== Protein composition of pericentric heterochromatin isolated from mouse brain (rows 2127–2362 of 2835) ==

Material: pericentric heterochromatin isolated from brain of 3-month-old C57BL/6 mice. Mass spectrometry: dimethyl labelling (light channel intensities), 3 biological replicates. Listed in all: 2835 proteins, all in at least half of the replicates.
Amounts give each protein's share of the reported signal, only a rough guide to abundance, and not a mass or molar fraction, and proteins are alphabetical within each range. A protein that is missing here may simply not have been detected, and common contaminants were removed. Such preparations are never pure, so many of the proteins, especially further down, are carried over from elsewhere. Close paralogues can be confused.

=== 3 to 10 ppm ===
Uncharacterized protein C19orf47 homolog (2310022A10Rik)
Protein AATF (Aatf)  usual location: nucleus and nucleolus
ATP-binding cassette sub-family E member 1 (Abce1)  usual location: cytoplasm and mitochondrion
Activator of basal transcription 1 (Abt1)  usual location: nucleus and nucleolus
1-acyl-sn-glycerol-3-phosphate acyltransferase alpha (Agpat1)  usual location: endoplasmic reticulum
UDP-N-acetylglucosamine transferase subunit ALG14 (Alg14)  usual location: endoplasmic reticulum
Anaphase-promoting complex subunit 7 (Anapc7)  usual location: cytoplasm and cytoskeleton
Protein angel homolog 2 (Angel2)
AP-3 complex subunit beta-2 (Ap3b2)  usual location: cytoplasmic vesicle and clathrin-coated vesicle membrane
AP-3 complex subunit mu-1 (Ap3m1)  usual location: Golgi and cytoplasmic vesicle membrane
AP-3 complex subunit mu-2 (Ap3m2)  usual location: Golgi and cytoplasmic vesicle membrane
Cotranscriptional regulator ARB2A (Arb2a)  usual location: nucleus and cytoplasm
ADP-ribosylation factor 4 (Arf4)  usual location: Golgi and membrane
Rho GTPase-activating protein 5 (Arhgap5)  usual location: cytoplasm and cell membrane
Rho guanine nucleotide exchange factor 7 (Arhgef7)  usual location: cell junction and focal adhesion
Histone-lysine N-methyltransferase ASH1L (Ash1l)  usual location: nucleus and cell junction
Outer mitochondrial transmembrane helix translocase (Atad1)  usual location: mitochondrion and peroxisome
Atlastin-1 (Atl1)  usual location: endoplasmic reticulum and Golgi
V-type proton ATPase subunit C 1 (Atp6v1c1)  usual location: cytoplasmic vesicle and secretory vesicle
V-type proton ATPase subunit G 2 (Atp6v1g2)  usual location: melanosome and cytoplasmic vesicle
Large proline-rich protein BAG6 (Bag6)  usual location: cytoplasm and cytosol
BAI1-associated protein 3 (Baiap3)  usual location: cytoplasm and cytosol
Bromodomain adjacent to zinc finger domain protein 2A (Baz2a)  usual location: nucleus and nucleolus
HMG box transcription factor BBX (Bbx)  usual location: nucleus
Lys-63-specific deubiquitinase BRCC36 (Brcc3)  usual location: nucleus and cytoplasm
CDK2-associated and cullin domain-containing protein 1 (Cacul1)
Calcium-binding and coiled-coil domain-containing protein 1 (Calcoco1)  usual location: cytoplasm and nucleus
Calcium/calmodulin-dependent protein kinase kinase 2 (Camkk2)  usual location: nucleus and cytoplasm
F-actin-capping protein subunit beta (Capzb)  usual location: cytoplasm and cytoskeleton
Caskin-1 (Caskin1)  usual location: cytoplasm
Cerebellin-3 (Cbln3)  usual location: endoplasmic reticulum and Golgi
Cyclin-T1 (Ccnt1)  usual location: nucleus
T-complex protein 1 subunit eta (Cct7)  usual location: cytoplasm
Cilia- and flagella-associated protein 36 (Cfap36)  usual location: nucleus and cytoplasm
Calcineurin B homologous protein 1 (Chp1)  usual location: nucleus and cytoplasm
Clusterin (Clu)  usual location: secreted and nucleus
Clavesin-2 (Clvs2)  usual location: Golgi and early endosome membrane
Contactin-associated protein 1 (Cntnap1)  usual location: membrane and cell junction
Conserved oligomeric Golgi complex subunit 1 (Cog1)  usual location: Golgi
Conserved oligomeric Golgi complex subunit 6 (Cog6)  usual location: Golgi
Coronin-2B (Coro2b)  usual location: cytoplasm and cytoskeleton
Palmitoyl thioesterase CPT1C (Cpt1c)  usual location: synapse and cell projection
Cullin-3 (Cul3)  usual location: nucleus and Golgi
Homeobox protein cut-like 2 (Cux2)  usual location: nucleus
Pre-mRNA-splicing factor CWC25 homolog (Cwc25)  usual location: nucleus
CWF19-like protein 1 (Cwf19l1)
Cytochrome b5 type B (Cyb5b)  usual location: mitochondrion
Probable ATP-dependent RNA helicase DDX52 (Ddx52)  usual location: nucleus and nucleolus
Dematin (Dmtn)  usual location: cytoplasm and cytosol
DnaJ homolog subfamily A member 4 (Dnaja4)  usual location: membrane
DnaJ homolog subfamily C member 27 (Dnajc27)  usual location: nucleus
DnaJ homolog subfamily C member 3 (Dnajc3)  usual location: endoplasmic reticulum
DnaJ homolog subfamily C member 7 (Dnajc7)  usual location: cytoplasm and nucleus
Dedicator of cytokinesis protein 4 (Dock4)  usual location: cell membrane and cytoplasm
A-type potassium channel modulatory protein DPP6 (Dpp6)  usual location: cell membrane
Cytoplasmic dynein 1 light intermediate chain 1 (Dync1li1)  usual location: cytoplasm and chromosome
Cytoplasmic dynein 1 light intermediate chain 2 (Dync1li2)  usual location: cytoplasm and cytoskeleton
Enoyl-CoA hydratase, mitochondrial (Echs1)  usual location: mitochondrion
Selenocysteine-specific elongation factor (Eefsec)  usual location: cytoplasm and nucleus
Eukaryotic translation initiation factor 2 subunit 1 (Eif2s1)  usual location: cytoplasm and stress granule
Eukaryotic initiation factor 4A-II (Eif4a2)
Engulfment and cell motility protein 1 (Elmo1)  usual location: cytoplasm and cell membrane
Elongator complex protein 2 (Elp2)  usual location: cytoplasm and nucleus
Band 4.1-like protein 2 (Epb41l2)  usual location: cytoplasm and cytoskeleton
Exocyst complex component 1 (Exoc1)  usual location: midbody and midbody ring
Exocyst complex component 5 (Exoc5)  usual location: cytoplasm and midbody
Exosome complex component RRP41 (Exosc4)  usual location: cytoplasm and nucleus
Exosome complex exonuclease RRP42 (Exosc7)  usual location: nucleus and nucleolus
Exostosin-like 2 (Extl2)  usual location: endoplasmic reticulum
FAS-associated factor 2 (Faf2)  usual location: cytoplasm and lipid droplet
Soluble lamin-associated protein of 75 kDa (Fam169a)  usual location: nucleus
Protein FAM50A (Fam50a)  usual location: nucleus
Forkhead box protein J2 (Foxj2)  usual location: nucleus
Forkhead box protein P4 (Foxp4)  usual location: nucleus
FRY like transcription coactivator (Fryl)
GA-binding protein subunit beta-1 (Gabpb1)  usual location: nucleus
GA-binding protein subunit beta-2 (Gabpb2)  usual location: nucleus
Gamma-aminobutyric acid receptor subunit alpha-6 (Gabra6)  usual location: postsynaptic cell membrane and cell membrane
Gamma-aminobutyric acid receptor subunit gamma-2 (Gabrg2)  usual location: postsynaptic cell membrane and cell membrane
Polypeptide N-acetylgalactosaminyltransferase 12 (Galnt12)  usual location: Golgi
GRIP and coiled-coil domain-containing protein 2 (Gcc2)  usual location: cytoplasm and Golgi
Rab GDP dissociation inhibitor alpha (Gdi1)  usual location: cytoplasm and Golgi
ATPase GET3 (Get3)  usual location: cytoplasm and endoplasmic reticulum
Guanine nucleotide-binding protein subunit beta-5 (Gnb5)  usual location: membrane
Nucleolar GTP-binding protein 2 (Gnl2)  usual location: nucleus and nucleolus
Golgin subfamily A member 1 (Golga1)  usual location: Golgi and cytoplasmic vesicle
Golgi-associated PDZ and coiled-coil motif-containing protein (Gopc)  usual location: cytoplasm and Golgi
G patch domain-containing protein 2-like (Gpatch2l)
Glycerol-3-phosphate dehydrogenase, mitochondrial (Gpd2)  usual location: mitochondrion
Golgi pH regulator (Gpr89)  usual location: Golgi
Glutamate receptor 3 (Gria3)  usual location: cell membrane and postsynaptic cell membrane
Glycogen synthase kinase-3 beta (Gsk3b)  usual location: cytoplasm and nucleus
General transcription factor IIE subunit 2 (Gtf2e2)  usual location: nucleus
Guanylate cyclase soluble subunit beta-1 (Gucy1b1)  usual location: cytoplasm
Protein-cysteine N-palmitoyltransferase HHAT-like protein (Hhatl)  usual location: endoplasmic reticulum
Protein Hook homolog 1 (Hook1)  usual location: cytoplasm and cytoskeleton
Protein Hook homolog 2 (Hook2)  usual location: cytoplasm and cytoskeleton
Scaffold protein ILK (Ilk)  usual location: cell junction and focal adhesion
Integrin-linked kinase-associated serine/threonine phosphatase 2C (Ilkap)  usual location: cytoplasm
INO80 complex subunit B (Ino80b)  usual location: nucleus and nucleolus
Protein Jade-1 (Jade1)  usual location: nucleus and chromosome
Transcription factor JunB (Junb)  usual location: nucleus
Transcription factor JunD (Jund)  usual location: nucleus
Kalirin (Kalrn)  usual location: cytoplasm and cytoskeleton
Lysine-specific demethylase 2B (Kdm2b)  usual location: nucleus and nucleolus
Lysine-specific demethylase 4A (Kdm4a)  usual location: nucleus
Lysine-specific demethylase 4B (Kdm4b)  usual location: nucleus
Histone-lysine N-methyltransferase 2D (Kmt2d)  usual location: nucleus
LanC-like protein 2 (Lancl2)  usual location: nucleus and cytoplasm
Alpha-2-macroglobulin receptor-associated protein (Lrpap1)  usual location: rough endoplasmic reticulum lumen and endoplasmic reticulum
Protein LSM14 homolog B (Lsm14b)  usual location: cytoplasm and cytoplasmic ribonucleoprotein granule
Melanoma-associated antigen D1 (Maged1)  usual location: nucleus and cytoplasm
Mastermind-like domain-containing protein 1 (Mamld1)  usual location: nucleus
Microtubule-associated protein tau (Mapt)  usual location: cytoplasm and cytosol
Melanoma inhibitory activity protein 2 (Mia2)  usual location: endoplasmic reticulum
Mesoderm induction early response protein 3 (Mier3)  usual location: nucleus
E3 ubiquitin-protein ligase makorin-2 (Mkrn2)  usual location: cytoplasm and nucleus
DNA mismatch repair protein Mlh1 (Mlh1)  usual location: nucleus and chromosome
Modulator of apoptosis 1 (Moap1)  usual location: cytoplasm and cytosol
55 kDa erythrocyte membrane protein (Mpp1)  usual location: cell membrane and cell projection
MAGUK p55 subfamily member 2 (Mpp2)  usual location: cell projection and dendrite
Mitochondrial carrier homolog 1 (Mtch1)  usual location: mitochondrion
NADH-ubiquinone oxidoreductase chain 5 (Mtnd5)  usual location: mitochondrion
Nascent polypeptide-associated complex subunit alpha (Naca)  usual location: cytoplasm and nucleus
Alpha-N-acetylgalactosaminidase (Naga)  usual location: lysosome
Neurochondrin (Ncdn)  usual location: cytoplasm and cytosol
Neutral cholesterol ester hydrolase 1 (Nceh1)  usual location: cell membrane and microsome
Negative elongation factor E (Nelfe)  usual location: nucleus and chromosome
Nuclear factor of activated T-cells 5 (Nfat5)  usual location: nucleus and cytoplasm
Nucleoside diphosphate kinase B (Nme2)  usual location: cytoplasm and cell projection
Nucleolar protein 14 (Nop14)  usual location: nucleus and nucleolus
Diphosphoinositol polyphosphate phosphohydrolase 3-alpha (Nudt10/Nudt11)  usual location: cytoplasm
2-oxoglutarate dehydrogenase complex component E1 (Ogdh)  usual location: mitochondrion and nucleus
p21-activated protein kinase-interacting protein 1 (Pak1ip1)  usual location: nucleus and nucleolus
Pre-B-cell leukemia transcription factor 3 (Pbx3)  usual location: nucleus
Protein RRP5 homolog (Pdcd11)  usual location: nucleus and nucleolus
Programmed cell death protein 7 (Pdcd7)  usual location: nucleus
Pyruvate dehydrogenase E1 component subunit alpha, somatic form, mitochondrial (Pdha1)  usual location: mitochondrion
Paternally-expressed gene 3 protein (Peg3)  usual location: nucleus and cytoplasm
PEX5-related protein (Pex5l)  usual location: cytoplasm and membrane
Polyhomeotic-like protein 1 (Phc1)  usual location: nucleus
PHD finger protein 24 (Phf24)
E3 SUMO-protein ligase PIAS2 (Pias2)  usual location: nucleus and pml body
Arginine/serine-rich protein PNISR (Pnisr)  usual location: nucleus
Protein phosphatase 1D (Ppm1d)  usual location: nucleus and cytoplasm
Protein phosphatase 1 regulatory subunit 21 (Ppp1r21)  usual location: early endosome
Nuclear inhibitor of protein phosphatase 1 (Ppp1r8)  usual location: nucleus
Proline and serine-rich protein 1 (Proser1)
Proline rich 14-like (Prr14l)
Protein PRRC2C (Prrc2c)  usual location: cytoplasm and stress granule
trypsin (Prss3b)
26S proteasome regulatory subunit 6A (Psmc3)  usual location: cytoplasm and nucleus
26S proteasome non-ATPase regulatory subunit 10 (Psmd10)  usual location: cytoplasm and nucleus
26S proteasome non-ATPase regulatory subunit 5 (Psmd5)
Phosphatidylserine synthase 2 (Ptdss2)  usual location: endoplasmic reticulum and membrane
Phosphatidylinositol 3,4,5-trisphosphate 3-phosphatase and dual-specificity protein phosphatase PTEN (Pten)  usual location: cytoplasm and nucleus
PWWP domain-containing protein 2A (Pwwp2a)  usual location: nucleus
Rab11 family-interacting protein 2 (Rab11fip2)  usual location: cell membrane and recycling endosome membrane
Rab11 family-interacting protein 5 (Rab11fip5)  usual location: cytoplasm and recycling endosome membrane
Ras-related protein Rab-5B (Rab5b)  usual location: cell membrane and early endosome membrane
Ran-binding protein 9 (Ranbp9)  usual location: cytoplasm and cell membrane
Retinoblastoma-associated protein (Rb1)  usual location: nucleus and cytoplasm
RAB11-binding protein RELCH (Relch)  usual location: recycling endosome and Golgi
Regulator of G-protein signaling 14 (Rgs14)  usual location: nucleus and pml body
Regulator of G-protein signaling 8 (Rgs8)  usual location: cell membrane and membrane
E3 ubiquitin-protein ligase RNF168 (Rnf168)  usual location: nucleus
E3 ubiquitin-protein ligase RNF216 (Rnf216)  usual location: cytoplasm and cytoplasmic vesicle
Replication protein A 32 kDa subunit (Rpa2)  usual location: nucleus and pml body
RWD domain-containing protein 2A (Rwdd2a)
Sal-like protein 2 (Sall2)  usual location: nucleus
Sterile alpha motif domain-containing protein 1 (Samd1)  usual location: nucleus and chromosome
Sphingomyelin synthase-related protein 1 (Samd8)  usual location: endoplasmic reticulum
Protein SDA1 homolog (Sdad1)  usual location: nucleus and nucleolus
Syntenin-1 (Sdcbp)  usual location: cell junction and focal adhesion
Succinate dehydrogenase [ubiquinone] flavoprotein subunit, mitochondrial (Sdha)  usual location: mitochondrion
SEC24 homolog B, COPII coat complex component (Sec24b)
SEC24 homolog C, COPII coat complex component (Sec24c)
Protein transport protein Sec61 subunit gamma (Sec61g)  usual location: endoplasmic reticulum
Protein adenylyltransferase SelO, mitochondrial (Selenoo)  usual location: mitochondrion
Thioredoxin reductase-like selenoprotein T (Selenot)  usual location: endoplasmic reticulum
Selenide, water dikinase 1 (Sephs1)  usual location: cell membrane and nucleus
Neuronal-specific septin-3 (Septin3)  usual location: cytoplasm and cytoskeleton
Histone-lysine N-methyltransferase SETD1B (Setd1b)  usual location: nucleus and chromosome
Scm-like with four MBT domains protein 1 (Sfmbt1)  usual location: nucleus
Swi5-dependent recombination DNA repair protein 1 homolog (Sfr1)  usual location: nucleus
Excitatory amino acid transporter 1 (Slc1a3)  usual location: cell membrane
Structure-specific endonuclease subunit SLX4 (Slx4)  usual location: nucleus
Mothers against decapentaplegic homolog 2 (Smad2)  usual location: cytoplasm and nucleus
Structural maintenance of chromosomes protein 6 (Smc6)  usual location: nucleus and chromosome
Sorting nexin-10 (Snx10)  usual location: cytoplasm and endosome membrane
Spectrin beta chain (Sptbn4)
Proto-oncogene tyrosine-protein kinase Src (Src/Fyn/Yes1)  usual location: cell membrane and mitochondrion
Serine/arginine repetitive matrix protein 4 (Srrm4)  usual location: nucleus
Signal transducing adapter molecule 1 (Stam)  usual location: cytoplasm and early endosome membrane
STAM-binding protein (Stambp)  usual location: nucleus and membrane
Striatin-4 (Strn4)  usual location: cytoplasm and membrane
Surfeit locus protein 4 (Surf4)  usual location: endoplasmic reticulum and Golgi
DNA repair protein SWI5 homolog (Swi5)  usual location: nucleus
Pre-mRNA-splicing factor SYF2 (Syf2)  usual location: nucleus
Synaptotagmin-2 (Syt2)  usual location: cytoplasmic vesicle and secretory vesicle
Transcription initiation factor TFIID subunit 2 (Taf2)  usual location: nucleus
Transcription initiation factor TFIID subunit 8 (Taf8)  usual location: nucleus and cytoplasm
Transcription initiation factor TFIID subunit 9B (Taf9b)  usual location: nucleus
Serine/threonine-protein kinase TAO2 (Taok2)  usual location: cytoplasmic vesicle membrane and cytoplasm
Transducin beta-like protein 3 (Tbl3)  usual location: nucleus and nucleolus
Transcription elongation factor A protein-like 1 (Tceal1)  usual location: nucleus
Tudor domain-containing protein 3 (Tdrd3)  usual location: cytoplasm and nucleus
Transcription factor AP-2-alpha (Tfap2a)  usual location: nucleus
Transcription factor Dp-1 (Tfdp1)  usual location: nucleus and cytoplasm
Transmembrane and ubiquitin-like domain-containing protein 1 (Tmub1)  usual location: membrane and postsynaptic cell membrane
E3 ubiquitin-protein ligase TRIM39 (Trim39)  usual location: cytoplasm and cytosol
Tripartite motif-containing protein 46 (Trim46)  usual location: cell projection and axon
Testis-specific Y-encoded-like protein 2 (Tspyl2)  usual location: nucleus and cytoplasm
Thioredoxin domain-containing protein 5 (Txndc5)  usual location: endoplasmic reticulum
Ubiquitin-conjugating enzyme E2 variant 1 (Ube2v1/Ube2v2)  usual location: nucleus
Ubiquitin-like protein 4A (Ubl4a)  usual location: cytoplasm and cytosol
Ubinuclein-2 (Ubn2)
Putative E3 ubiquitin-protein ligase UBR7 (Ubr7)
Regulator of nonsense transcripts 2 (Upf2)  usual location: cytoplasm and perinuclear region
Ubiquitin carboxyl-terminal hydrolase 9X (Usp9x)  usual location: cytoplasm and cytosol
Vacuolar protein sorting-associated protein 33A (Vps33a)  usual location: cytoplasmic vesicle and late endosome membrane
Actin-binding protein WASF1 (Wasf1)  usual location: cytoplasm and cytoskeleton
WD repeat-containing protein 43 (Wdr43)  usual location: nucleus and nucleolus
Wolframin (Wfs1)  usual location: endoplasmic reticulum and cytoplasmic vesicle
Telomerase Cajal body protein 1 (Wrap53)  usual location: nucleus and cajal body
Protein yippee-like 3 (Ypel3)  usual location: nucleus and nucleolus
Protein yippee-like 5 (Ypel5)  usual location: nucleus and cytoplasm
3'-5' RNA helicase YTHDC2 (Ythdc2)  usual location: cytoplasm and perinuclear region
Zinc finger protein 362 (Zfp362)
AA987161 protein (Zfp729b)
Zinc finger protein 106 (Znf106)  usual location: nucleus and nucleolus
Zinc finger protein 574 (Znf574)  usual location: nucleus
E3 ubiquitin-protein ligase ZNF598 (Znf598)  usual location: cytoplasm and cytosol
Zinc finger protein 654 (Znf654)  usual location: nucleus
Zinc finger protein 668 (Znf668)  usual location: nucleus
Zinc finger protein 746 (Znf746)  usual location: cytoplasm and nucleus